Title: acsA2 (Acetyl-coenzyme A synthetase 2) in Pseudomonas aeruginosa

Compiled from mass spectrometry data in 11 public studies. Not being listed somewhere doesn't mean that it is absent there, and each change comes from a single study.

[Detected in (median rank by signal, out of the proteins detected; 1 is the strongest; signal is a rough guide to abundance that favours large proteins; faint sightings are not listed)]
- cultured cells  rank 880 of 2800 (9 studies, middle half 620 to 1000)
- cultured cells (Pseudomonas aeruginosa with Pseudomonas phage phiKZ)  rank 1300 of 3000 (2 studies, 960 to 1700)
- cultured cells (Pseudomonas aeruginosa with Pseudomonas phage WCHPA-P1)  rank 1900 of 3400 (1 study)

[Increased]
- Pseudomonas aeruginosa clinical isolate LESB58 grown in cation-adjusted Mueller-Hinton broth | carbenicillin (4 h) vs untreated 4 h control | 1.5× (n=4)